## ttr-27 (TransThyretin-Related family domain) in Caenorhabditis elegans

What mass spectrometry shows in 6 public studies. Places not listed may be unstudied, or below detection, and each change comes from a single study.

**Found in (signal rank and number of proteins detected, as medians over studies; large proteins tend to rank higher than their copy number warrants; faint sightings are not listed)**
- whole body — #2800 of 5200 (2 studies, 2500 to 3100)
- whole animal — #3700 of 5500 (2 studies, 3300 to 4200)
- young adult — #3800 of 5400 (1 study)

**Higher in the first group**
- whole L1 larvae of Caenorhabditis elegans (wild type N2); UV-B (60 mJ/cm2, 6 h) vs mock treatment: 2x (n=5)
- whole L1 larvae of Caenorhabditis elegans lin-52(n771) mutants; UV-B (60 mJ/cm2, 6 h) vs mock treatment: 1.8x (n=5)

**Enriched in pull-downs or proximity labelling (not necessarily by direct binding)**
- streptavidin pull-downs from Caenorhabditis elegans worms; UFD-3 TurboID pull-down vs no TurboID control: 10x (n=3)